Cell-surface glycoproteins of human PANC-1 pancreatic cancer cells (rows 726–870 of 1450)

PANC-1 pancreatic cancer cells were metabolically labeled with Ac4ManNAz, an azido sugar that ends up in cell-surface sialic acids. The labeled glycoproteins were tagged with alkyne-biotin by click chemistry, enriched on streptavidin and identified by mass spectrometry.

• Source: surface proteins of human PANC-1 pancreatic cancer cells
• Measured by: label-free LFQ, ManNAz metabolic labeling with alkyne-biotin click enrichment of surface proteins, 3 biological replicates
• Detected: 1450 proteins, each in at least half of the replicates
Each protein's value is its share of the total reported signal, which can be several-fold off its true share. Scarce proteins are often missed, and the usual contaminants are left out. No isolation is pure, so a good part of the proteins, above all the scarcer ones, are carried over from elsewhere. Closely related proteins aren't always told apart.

| gene name | abundance (ppm) | found in | annotated in |
| --- | --- | --- | --- |
| H4C1 | 33 | 3/3 | nucleus and chromosome |
| CSTB | 33 | 3/3 | cytoplasm and nucleus |
| S100A4 | 33 | 2/3 | secreted and nucleus |
| EHD4 | 33 | 3/3 | early endosome membrane and recycling endosome membrane |
| ISG15 | 33 | 3/3 | cytoplasm and secreted |
| FDFT1 | 33 | 3/3 | endoplasmic reticulum |
| PTPN11 | 32 | 3/3 | cytoplasm and nucleus |
| GGT5 | 32 | 3/3 | membrane |
| DUSP12 | 32 | 3/3 | nucleus and cytoplasm |
| XPO7 | 32 | 3/3 | cytoplasm and nucleus |
| AUP1 | 32 | 3/3 | endoplasmic reticulum and lipid droplet |
| ALG1 | 32 | 3/3 | endoplasmic reticulum |
| DHRS7B | 31 | 3/3 | endoplasmic reticulum |
| SNX27 | 31 | 3/3 | early endosome membrane and cytoplasm |
| NLGN4Y/NLGN4X | 31 | 3/3 | cell membrane and postsynaptic density membrane |
| DERL1 | 31 | 3/3 | endoplasmic reticulum |
| ACADVL | 31 | 3/3 | mitochondrion |
| NF1 | 31 | 3/3 | nucleus and nucleolus |
| PPP2R1A | 31 | 3/3 | cytoplasm and nucleus |
| SLC35A2 | 31 | 3/3 | endoplasmic reticulum and Golgi |
| GDF15 | 31 | 3/3 | secreted |
| RFC3 | 31 | 3/3 | nucleus |
| CLIC1 | 31 | 3/3 | nucleus and cytoplasm |
| FGFR4 | 30 | 3/3 | cell membrane and endosome |
| IARS2 | 30 | 3/3 | mitochondrion |
| RO60 | 30 | 3/3 | cytoplasm |
| MICOS13 | 30 | 3/3 | mitochondrion |
| SRR | 30 | 3/3 |  |
| NDUFB10 | 30 | 3/3 | mitochondrion |
| GCLM | 30 | 3/3 |  |
| DDX3X | 30 | 3/3 | cell membrane and nucleus |
| FASTKD2 | 30 | 3/3 | mitochondrion |
| ARF1/ARF3 | 30 | 3/3 | Golgi and synapse |
| ADCY3 | 29 | 3/3 | cell membrane and cytoplasm |
| PSME2 | 29 | 3/3 |  |
| BMPR2 | 29 | 3/3 | cell membrane |
| ELFN2 | 29 | 3/3 | membrane |
| ACACB | 29 | 3/3 | mitochondrion |
| MFSD10 | 29 | 3/3 | nucleus and cell membrane |
| SLC6A8 | 29 | 3/3 | cell membrane and apical cell membrane |
| PPIB | 29 | 3/3 | virion and endoplasmic reticulum |
| DPY19L1 | 29 | 3/3 | endoplasmic reticulum |
| MAP2K2 | 29 | 3/3 | cytoplasm and membrane |
| ATAD1 | 29 | 3/3 | mitochondrion and peroxisome |
| VPS4A | 28 | 3/3 | late endosome membrane and midbody |
| RAN | 28 | 3/3 | nucleus and cytoplasm |
| YIF1A | 28 | 3/3 | endoplasmic reticulum and Golgi |
| LGALS3 | 28 | 3/3 | cytoplasm and nucleus |
| ANLN | 28 | 3/3 | nucleus and cytoplasm |
| NDC1 | 28 | 3/3 | nucleus and nuclear pore complex |
| OCIAD2 | 28 | 3/3 | endosome and mitochondrion |
| CLPX | 28 | 3/3 | mitochondrion |
| EEF1G | 27 | 3/3 |  |
| DNAJC11 | 27 | 3/3 | mitochondrion |
| HSPA1B/HSPA1A | 27 | 3/3 | cytoplasm and cytoskeleton |
| RIN1 | 27 | 3/3 | cytoplasm and membrane |
| NDUFA10 | 27 | 3/3 | mitochondrion |
| SORL1 | 27 | 3/3 | Golgi and endosome membrane |
| ACOT9 | 27 | 3/3 | mitochondrion |
| SCARB2 | 27 | 3/3 | lysosome |
| PDCD6IP | 27 | 3/3 | cytoplasm and cytosol |
| ASNS | 27 | 3/3 |  |
| CCT6A | 27 | 3/3 | cytoplasm |
| NCR3LG1 | 27 | 3/3 | cell membrane |
| MT-CO2 | 27 | 3/3 | mitochondrion |
| PACC1 | 27 | 3/3 | cell membrane |
| VKORC1L1 | 27 | 3/3 | endoplasmic reticulum |
| RRBP1 | 26 | 3/3 | endoplasmic reticulum |
| APOOL | 26 | 3/3 | mitochondrion |
| LGALS3BP | 26 | 3/3 | secreted and extracellular space |
| UBAC2 | 26 | 3/3 | endoplasmic reticulum |
| MFSD6 | 26 | 3/3 | membrane |
| MPDU1 | 26 | 3/3 | membrane |
| CTSB | 26 | 3/3 | lysosome and melanosome |
| ATP11B | 26 | 3/3 | recycling endosome membrane and early endosome |
| OTULINL | 26 | 3/3 | cytoplasm and endoplasmic reticulum |
| ESAM | 26 | 3/3 | cell junction and adherens junction |
| PROSER2 | 26 | 3/3 |  |
| PEX3 | 26 | 3/3 | peroxisome |
| ORC4 | 26 | 3/3 | nucleus |
| ALG3 | 26 | 3/3 | endoplasmic reticulum |
| LPCAT4 | 26 | 3/3 | endoplasmic reticulum |
| MMS19 | 26 | 3/3 | nucleus and cytoplasm |
| TOMM40 | 25 | 3/3 | mitochondrion |
| ALG8 | 25 | 3/3 | endoplasmic reticulum |
| EHD2 | 25 | 3/3 | cell membrane and membrane |
| TTI1 | 25 | 3/3 | cytoplasm |
| EIF4G2 | 25 | 3/3 |  |
| RETSAT | 25 | 3/3 | endoplasmic reticulum |
| ACTR2 | 25 | 3/3 | cytoplasm and cytoskeleton |
| TMEM161A | 25 | 3/3 | membrane |
| BCAM | 25 | 3/3 | cell membrane |
| LRP4 | 25 | 3/3 | cell membrane |
| IPO8 | 25 | 3/3 | cytoplasm and nucleus |
| H2AC7/H2AC18/H2AC12/… | 25 | 3/3 | nucleus and chromosome |
| OSBPL10 | 25 | 3/3 | cytoplasm and cytoskeleton |
| JAGN1 | 25 | 3/3 | endoplasmic reticulum |
| OPA3 | 25 | 3/3 | mitochondrion |
| FAM234B | 25 | 3/3 | membrane and Golgi |
| ABCB10 | 25 | 3/3 | mitochondrion |
| SLC25A20 | 24 | 3/3 | mitochondrion |
| COQ8A | 24 | 3/3 | mitochondrion |
| RPS12 | 24 | 3/3 | cytoplasm and nucleus |
| SLC44A1 | 24 | 3/3 | cell membrane and mitochondrion |
| ALPP/ALPG | 24 | 3/3 | cell membrane |
| MT-CO3 | 24 | 3/3 | mitochondrion |
| SLC25A15 | 24 | 3/3 | mitochondrion |
| RNH1 | 24 | 3/3 | cytoplasm and nucleus |
| COX15 | 24 | 3/3 | mitochondrion |
| RPL11 | 24 | 3/3 | nucleus and nucleolus |
| ADCY6 | 24 | 3/3 | cell membrane and cell projection |
| TRIM24 | 24 | 3/3 | nucleus and cytoplasm |
| UNC45A | 24 | 3/3 | cytoplasm and perinuclear region |
| RTN4 | 24 | 3/3 | endoplasmic reticulum and cell membrane |
| EDIL3 | 24 | 3/3 | secreted |
| PRORP | 24 | 3/3 | mitochondrion |
| TMEM184B | 24 | 3/3 | membrane |
| TMEM9/TMEM9B | 24 | 3/3 | lysosome and late endosome membrane |
| TLN1 | 23 | 3/3 | cell projection and ruffle membrane |
| GOLT1B | 23 | 3/3 | Golgi |
| SFN | 23 | 3/3 | cytoplasm and nucleus |
| IDH3B | 23 | 3/3 | mitochondrion |
| VIM | 23 | 3/3 | cytoplasm and cytoskeleton |
| PLPP2 | 23 | 3/3 | membrane and cell membrane |
| AGPS | 23 | 3/3 | peroxisome |
| SCD | 23 | 3/3 | endoplasmic reticulum |
| PPOX | 22 | 3/3 | mitochondrion |
| F2R | 22 | 3/3 | cell membrane |
| ASPH | 22 | 3/3 | endoplasmic reticulum and sarcoplasmic reticulum membrane |
| HLA-G | 22 | 3/3 | cell membrane and endoplasmic reticulum |
| TUBB8 | 22 | 3/3 | cytoplasm and cytoskeleton |
| SLC7A11 | 22 | 3/3 | cell membrane and cell projection |
| PRDX2 | 22 | 3/3 | cytoplasm |
| ACADM | 22 | 3/3 | mitochondrion |
| SLC8A1 | 22 | 3/3 | cell membrane |
| DMD | 22 | 3/3 | cell membrane and sarcolemma |
| LMF2 | 22 | 3/3 | endoplasmic reticulum |
| PCK2 | 21 | 3/3 | mitochondrion |
| MAN2A1 | 21 | 3/3 | Golgi |
| SCAMP1 | 21 | 2/3 | Golgi and recycling endosome membrane |
| PDIA3 | 21 | 3/3 | endoplasmic reticulum and melanosome |
| LGALS8 | 21 | 3/3 | cytoplasmic vesicle and cytoplasm |
| PGAP6 | 21 | 3/3 | cell membrane and lysosome |
| YWHAZ | 21 | 3/3 | cytoplasm and melanosome |
| PRSS56 | 21 | 3/3 |  |